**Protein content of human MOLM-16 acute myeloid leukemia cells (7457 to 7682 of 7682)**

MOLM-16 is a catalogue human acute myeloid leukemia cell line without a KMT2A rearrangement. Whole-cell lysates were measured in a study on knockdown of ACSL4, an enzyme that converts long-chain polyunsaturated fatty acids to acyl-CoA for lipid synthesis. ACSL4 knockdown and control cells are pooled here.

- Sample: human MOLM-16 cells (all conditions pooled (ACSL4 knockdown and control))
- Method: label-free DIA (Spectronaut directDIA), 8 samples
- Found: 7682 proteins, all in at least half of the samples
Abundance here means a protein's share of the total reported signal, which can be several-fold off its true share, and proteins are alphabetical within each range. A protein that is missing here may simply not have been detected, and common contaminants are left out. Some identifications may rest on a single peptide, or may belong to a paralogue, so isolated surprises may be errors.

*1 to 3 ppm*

| symbol | accession | description |
| --- | --- | --- |
| GFOD1 | Q9NXC2 | Glucose-fructose oxidoreductase domain-containing protein 1 |
| HROB | Q8N3J3 | Homologous recombination OB-fold protein |
| PLA2G12A | Q9BZM1 | Group XIIA secretory phospholipase A2 |
| POLK | Q9UBT6 | DNA polymerase kappa |
| SMIM11 | P58511 | Small integral membrane protein 11 |
| TMEM175 | Q9BSA9 | Endosomal/lysosomal proton channel TMEM175 |
| TPST1 | O60507 | Protein-tyrosine sulfotransferase 1 |
| VWA5A | O00534 | von Willebrand factor A domain-containing protein 5A |

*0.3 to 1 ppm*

| gene | accession | description |
| --- | --- | --- |
| ABCC10 | Q5T3U5 | ATP-binding cassette sub-family C member 10 |
| ABHD2 | P08910 | Monoacylglycerol lipase ABHD2 |
| ABLIM1 | O14639 | Actin-binding LIM protein 1 |
| ACCS | Q96QU6 | 1-aminocyclopropane-1-carboxylate synthase-like protein 1 |
| ADAT1 | Q9BUB4 | tRNA-specific adenosine deaminase 1 |
| ADSS1 | Q8N142 | Adenylosuccinate synthetase isozyme 1 |
| AGPAT4 | Q9NRZ5 | 1-acyl-sn-glycerol-3-phosphate acyltransferase delta |
| AIFM2 | Q9BRQ8 | Ferroptosis suppressor protein 1 |
| ALOX5AP | P20292 | Arachidonate 5-lipoxygenase-activating protein |
| APPBP2 | Q92624 | Amyloid protein-binding protein 2 |
| ARHGEF40 | Q8TER5 | Rho guanine nucleotide exchange factor 40 |
| ATOX1 | O00244 | Copper transport protein ATOX1 |
| ATP23 | Q9Y6H3 | Mitochondrial inner membrane protease ATP23 homolog |
| B4GALT3 | O60512 | Beta-1,4-galactosyltransferase 3 |
| BACH1 | O14867 | Transcription regulator protein BACH1 |
| BRME1 | Q0VDD7 | Break repair meiotic recombinase recruitment factor 1 |
| C15orf62 | A8K5M9 | Uncharacterized protein C15orf62, mitochondrial |
| C2CD3 | Q4AC94 | C2 domain-containing protein 3 |
| C9orf40 | Q8IXQ3 | Uncharacterized protein C9orf40 |
| CASP8AP2 | Q9UKL3 | CASP8-associated protein 2 |
| CCDC28A | Q8IWP9 | Coiled-coil domain-containing protein 28A |
| CDK8 | P49336 | Cyclin-dependent kinase 8 |
| CEBPG | P53567 | CCAAT/enhancer-binding protein gamma |
| CEP68 | Q76N32 | Centrosomal protein of 68 kDa |
| CETN3 | O15182 | Centrin-3 |
| CFLAR | O15519 | CASP8 and FADD-like apoptosis regulator |
| CHI3L1 | P36222 | Chitinase-3-like protein 1 |
| CLK4 | Q9HAZ1 | Dual specificity protein kinase CLK4 |
| CNTRL | Q7Z7A1 | Centriolin |
| COPS9 | Q8WXC6 | COP9 signalosome complex subunit 9 |
| COX17 | Q14061 | Cytochrome c oxidase copper chaperone |
| CPEB4 | Q17RY0 | Cytoplasmic polyadenylation element-binding protein 4 |
| CPS1 | P31327 | Carbamoyl-phosphate synthase [ammonia], mitochondrial |
| CSGALNACT2 | Q8N6G5 | Chondroitin sulfate N-acetylgalactosaminyltransferase 2 |
| CTSH | P09668 | Pro-cathepsin H |
| CYFIP2 | Q96F07 | Cytoplasmic FMR1-interacting protein 2 |
| DCUN1D4 | Q92564 | DCN1-like protein 4 |
| DENND3 | A2RUS2 | DENN domain-containing protein 3 |
| DLC1 | Q96QB1 | Rho GTPase-activating protein 7 |
| DNAAF2 | Q9NVR5 | Protein kintoun |
| DNASE1L1 | P49184 | Deoxyribonuclease-1-like 1 |
| DOP1A | Q5JWR5 | Protein DOP1A |
| ELOVL6 | Q9H5J4 | Very long chain fatty acid elongase 6 |
| ENOX2 | Q16206 | Ecto-NOX disulfide-thiol exchanger 2 |
| ERN1 | O75460 | Serine/threonine-protein kinase/endoribonuclease IRE1 |
| FAAP100 | Q0VG06 | Fanconi anemia core complex-associated protein 100 |
| FAM135B | Q49AJ0 | Protein FAM135B |
| FAM53C | Q9NYF3 | Protein FAM53C |
| FASTK | Q14296 | Fas-activated serine/threonine kinase |
| FBXO33 | Q7Z6M2 | F-box only protein 33 |
| FGGY | Q96C11 | FGGY carbohydrate kinase domain-containing protein |
| GLCE | O94923 | D-glucuronyl C5-epimerase |
| GOLM1 | Q8NBJ4 | Golgi membrane protein 1 |
| GP5 | P40197 | Platelet glycoprotein V |
| GYG2 | O15488 | Glycogenin-2 |
| HEMK1 | Q9Y5R4 | MTRF1L release factor glutamine methyltransferase |
| HEMK2 | Q9Y5N5 | Methyltransferase HEMK2 |
| HERPUD1 | Q15011 | Homocysteine-responsive endoplasmic reticulum-resident ubiquitin-like domain member 1 protein |
| HEXIM2 | Q96MH2 | Protein HEXIM2 |
| HGF | P14210 | Hepatocyte growth factor |
| HMSD | A8MTL9 | Serpin-like protein HMSD |
| HOXB9 | P17482 | Homeobox protein Hox-B9 |
| HSH2D | Q96JZ2 | Hematopoietic SH2 domain-containing protein |
| IGFBP2 | P18065 | Insulin-like growth factor-binding protein 2 |
| ITPKA | P23677 | Inositol-trisphosphate 3-kinase A |
| JCHAIN | P01591 | Immunoglobulin J chain |
| JMJD7 | P0C870 | Bifunctional peptidase and (3S)-lysyl hydroxylase JMJD7 |
| KATNBL1 | Q9H079 | KATNB1-like protein 1 |
| KBTBD6/KBTBD7 | Q86V97 | Kelch repeat and BTB domain-containing protein 6 |
| KCTD7 | Q96MP8 | BTB/POZ domain-containing protein KCTD7 |
| KIAA1671 | Q9BY89 | Uncharacterized protein KIAA1671 |
| KLHDC8B | Q8IXV7 | Kelch domain-containing protein 8B |
| LMBRD2 | Q68DH5 | G-protein coupled receptor-associated protein LMBRD2 |
| LMTK2 | Q8IWU2 | Serine/threonine-protein kinase LMTK2 |
| LPIN1 | Q14693 | Phosphatidate phosphatase LPIN1 |
| LRRC1 | Q9BTT6 | Leucine-rich repeat-containing protein 1 |
| LRRC20 | Q8TCA0 | Leucine-rich repeat-containing protein 20 |
| LRRIQ1 | Q96JM4 | Leucine-rich repeat- and IQ domain-containing protein 1 |
| LSM10 | Q969L4 | U7 snRNA-associated Sm-like protein LSm10 |
| LSP1 | P33241 | Lymphocyte-specific protein 1 |
| LY96 | Q9Y6Y9 | Lymphocyte antigen 96 |
| LYST | Q99698 | Lysosomal-trafficking regulator |
| MAFK | O60675 | Transcription factor MafK |
| MAPK7 | Q13164 | Mitogen-activated protein kinase 7 |
| MAST3 | O60307 | Microtubule-associated serine/threonine-protein kinase 3 |
| MAST4 | O15021 | Microtubule-associated serine/threonine-protein kinase 4 |
| MED11 | Q9P086 | Mediator of RNA polymerase II transcription subunit 11 |
| MFSD9 | Q8NBP5 | Major facilitator superfamily domain-containing protein 9 |
| MLLT6 | P55198 | Protein AF-17 |
| MON1A | Q86VX9 | Vacuolar fusion protein MON1 homolog A |
| MSH5 | O43196 | MutS protein homolog 5 |
| MSL2 | Q9HCI7 | E3 ubiquitin-protein ligase MSL2 |
| MT2A | P02795 | Metallothionein-2 |
| MTMR4 | Q9NYA4 | Phosphatidylinositol-3,5-bisphosphate 3-phosphatase MTMR4 |
| MYH6 | P13533 | Myosin-6 |
| NAIF1 | Q69YI7 | Nuclear apoptosis-inducing factor 1 |
| NSUN3 | Q9H649 | tRNA (cytosine(34)-C(5))-methyltransferase, mitochondrial |
| NUBPL | Q8TB37 | Iron-sulfur cluster transfer protein NUBPL |
| OTUB2 | Q96DC9 | Ubiquitin thioesterase OTUB2 |
| OXCT1 | P55809 | Succinyl-CoA:3-ketoacid coenzyme A transferase 1, mitochondrial |
| PABPC3 | Q9H361 | Polyadenylate-binding protein 3 |
| PACS2 | Q86VP3 | Phosphofurin acidic cluster sorting protein 2 |
| PDZD11 | Q5EBL8 | PDZ domain-containing protein 11 |
| PEAK1 | Q9H792 | Inactive tyrosine-protein kinase PEAK1 |
| PIGX | Q8TBF5 | GPI alpha-1,4-mannosyltransferase I, stabilizing subunit |
| PIP5K1C | O60331 | Phosphatidylinositol 4-phosphate 5-kinase type-1 gamma |
| PKP3 | Q9Y446 | Plakophilin-3 |
| POC5 | Q8NA72 | Centrosomal protein POC5 |
| POMGNT1 | Q8WZA1 | Protein O-linked-mannose beta-1,2-N-acetylglucosaminyltransferase 1 |
| PPFIA3 | O75145 | Liprin-alpha-3 |
| PPP1R12B | O60237 | Protein phosphatase 1 regulatory subunit 12B |
| PPP2R3B | Q9Y5P8 | Serine/threonine-protein phosphatase 2A regulatory subunit B'' subunit beta |
| PRAME | P78395 | Melanoma antigen preferentially expressed in tumors |
| PRORSD1P | A6NEY8 | Putative prolyl-tRNA synthetase associated domain-containing protein 1 |
| PRR14 | Q9BWN1 | Proline-rich protein 14 |
| PSRC1 | Q6PGN9 | Proline/serine-rich coiled-coil protein 1 |
| PTPRF | P10586 | Receptor-type tyrosine-protein phosphatase F |
| Q6ZSV7 | Q6ZSV7 | Putative uncharacterized protein FLJ45177 |
| RAB42 | Q8N4Z0 | Ras-related protein Rab-42 |
| RAD21L1 | Q9H4I0 | Double-strand-break repair protein rad21-like protein 1 |
| RBP3 | P10745 | Retinol-binding protein 3 |
| RESF1 | Q9HCM1 | Retroelement silencing factor 1 |
| REXO5 | Q96IC2 | RNA exonuclease 5 |
| RNF121 | Q9H920 | E3 ubiquitin ligase RNF121 |
| RUFY2 | Q8WXA3 | RUN and FYVE domain-containing protein 2 |
| SCAP | Q12770 | Sterol regulatory element-binding protein cleavage-activating protein |
| SCNM1 | Q9BWG6 | Sodium channel modifier 1 |
| SDCCAG8 | Q86SQ7 | Serologically defined colon cancer antigen 8 |
| SECISBP2 | Q96T21 | Selenocysteine insertion sequence-binding protein 2 |
| SERPINB7 | O75635 | Serpin B7 |
| SH3BP5L | Q7L8J4 | SH3 domain-binding protein 5-like |
| SIAH2 | O43255 | E3 ubiquitin-protein ligase SIAH2 |
| SKI | P12755 | Ski oncogene |
| SLC15A4 | Q8N697 | Solute carrier family 15 member 4 |
| SLC27A3 | Q5K4L6 | Long-chain fatty acid transport protein 3 |
| SLC29A2 | Q14542 | Equilibrative nucleoside transporter 2 |
| SLC35D2 | Q76EJ3 | Nucleotide sugar transporter SLC35D2 |
| SLC36A1 | Q7Z2H8 | Proton-coupled amino acid transporter 1 |
| SLC39A9 | Q9NUM3 | Zinc transporter ZIP9 |
| SLX4 | Q8IY92 | Structure-specific endonuclease subunit SLX4 |
| SLX4IP | Q5VYV7 | Protein SLX4IP |
| SMYD2 | Q9NRG4 | N-lysine methyltransferase SMYD2 |
| SNX18 | Q96RF0 | Sorting nexin-18 |
| SNX25 | Q9H3E2 | Sorting nexin-25 |
| SOCS2 | O14508 | Suppressor of cytokine signaling 2 |
| SORBS3 | O60504 | Vinexin |
| SSH2 | Q76I76 | Protein phosphatase Slingshot homolog 2 |
| ST6GALNAC1 | Q9NSC7 | Alpha-N-acetylgalactosaminide alpha-2,6-sialyltransferase 1 |
| STK16 | O75716 | Serine/threonine-protein kinase 16 |
| SUPT3H | O75486 | Transcription initiation protein SPT3 homolog |
| TANGO2 | Q6ICL3 | Transport and Golgi organization protein 2 homolog |
| TCF4 | P15884 | Transcription factor 4 |
| TCIRG1 | Q13488 | V-type proton ATPase 116 kDa subunit a 3 |
| TET2 | Q6N021 | Methylcytosine dioxygenase TET2 |
| TRIM71 | Q2Q1W2 | E3 ubiquitin-protein ligase TRIM71 |
| TSC22D2 | O75157 | TSC22 domain family protein 2 |
| TTC7A | Q9ULT0 | Tetratricopeptide repeat protein 7A |
| TYSND1 | Q2T9J0 | Peroxisomal leader peptide-processing protease |
| UGGT2 | Q9NYU1 | UDP-glucose:glycoprotein glucosyltransferase 2 |
| VAT1L | Q9HCJ6 | Synaptic vesicle membrane protein VAT-1 homolog-like |
| WDFY3 | Q8IZQ1 | WD repeat and FYVE domain-containing protein 3 |
| WDR25 | Q64LD2 | WD repeat-containing protein 25 |
| ZBTB9 | Q96C00 | Zinc finger and BTB domain-containing protein 9 |
| ZFP62 | Q8NB50 | Zinc finger protein 62 homolog |
| ZFYVE27 | Q5T4F4 | Protrudin |
| ZKSCAN4 | Q969J2 | Zinc finger protein with KRAB and SCAN domains 4 |
| ZNF124 | Q15973 | Zinc finger protein 124 |
| ZNF132 | P52740 | Zinc finger protein 132 |
| ZNF214 | Q9UL59 | Zinc finger protein 214 |
| ZNF227 | Q86WZ6 | Zinc finger protein 227 |
| ZNF30 | P17039 | Zinc finger protein 30 |
| ZNF331 | Q9NQX6 | Zinc finger protein 331 |
| ZNF584 | Q8IVC4 | Zinc finger protein 584 |
| ZNF655 | Q8N720 | Zinc finger protein 655 |
| ZNF691 | Q5VV52 | Zinc finger protein 691 |

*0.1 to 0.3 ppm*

| gene | protein id | protein |
| --- | --- | --- |
| B9D1 | Q9UPM9 | B9 domain-containing protein 1 |
| C1GALT1C1 | Q96EU7 | C1GALT1-specific chaperone 1 |
| C8orf76 | Q96K31 | Uncharacterized protein C8orf76 |
| CCDC85A | Q96PX6 | Coiled-coil domain-containing protein 85A |
| CCNF | P41002 | Cyclin-F |
| CEP152 | O94986 | Centrosomal protein of 152 kDa |
| CYB5D1 | Q6P9G0 | Cytochrome b5 domain-containing protein 1 |
| DEDD | O75618 | Death effector domain-containing protein |
| DNAJC14 | Q6Y2X3 | DnaJ homolog subfamily C member 14 |
| ERVK-9 | P63128 | Endogenous retrovirus group K member 9 Pol protein |
| HSPG2 | P98160 | Basement membrane-specific heparan sulfate proteoglycan core protein |
| ITGB1BP2 | Q9UKP3 | Integrin beta-1-binding protein 2 |
| KIAA1958 | Q8N8K9 | Uncharacterized protein KIAA1958 |
| MIEF2 | Q96C03 | Mitochondrial dynamics protein MID49 |
| MRFAP1L2 | B2RBV5 | MORF4 family associated protein 1 like 2 |
| MXD1 | Q05195 | Max dimerization protein 1 |
| MYO18B | Q8IUG5 | Unconventional myosin-XVIIIb |
| PODXL2 | Q9NZ53 | Podocalyxin-like protein 2 |
| POLI | Q9UNA4 | DNA polymerase iota |
| RAPH1 | Q70E73 | Ras-associated and pleckstrin homology domains-containing protein 1 |
| RGS12 | O14924 | Regulator of G-protein signaling 12 |
| SCRN1 | Q12765 | Secernin-1 |
| SFTPD | P35247 | Pulmonary surfactant-associated protein D |
| SLC36A4 | Q6YBV0 | Neutral amino acid uniporter 4 |
| SOX4 | Q06945 | Transcription factor SOX-4 |
| SP6 | Q3SY56 | Transcription factor Sp6 |
| TMTC4 | Q5T4D3 | Protein O-mannosyl-transferase TMTC4 |
| TRAF7 | Q6Q0C0 | E3 ubiquitin-protein ligase TRAF7 |
| TSPAN31 | Q12999 | Tetraspanin-31 |
| WIPF3 | A6NGB9 | WAS/WASL-interacting protein family member 3 |
| ZBED5 | Q49AG3 | Zinc finger BED domain-containing protein 5 |
| ZNF157 | P51786 | Zinc finger protein 157 |
| ZNF17 | P17021 | Zinc finger protein 17 |
| ZNF548 | Q8NEK5 | Zinc finger protein 548 |
| ZNF614 | Q8N883 | Zinc finger protein 614 |
| ZNF618 | Q5T7W0 | Zinc finger protein 618 |

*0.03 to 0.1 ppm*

| symbol | accession | name |
| --- | --- | --- |
| IGFBP4 | P22692 | Insulin-like growth factor-binding protein 4 |
| OAF | Q86UD1 | Out at first protein homolog |
| TTC21A | Q8NDW8 | Tetratricopeptide repeat protein 21A |
| ZNF490 | Q9ULM2 | Zinc finger protein 490 |
| ZNF571 | Q7Z3V5 | Zinc finger protein 571 |
| ZNF84 | P51523 | Zinc finger protein 84 |

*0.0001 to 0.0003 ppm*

| gene | protein id | protein name |
| --- | --- | --- |
| ZNF208 | O43345 | Zinc finger protein 208 |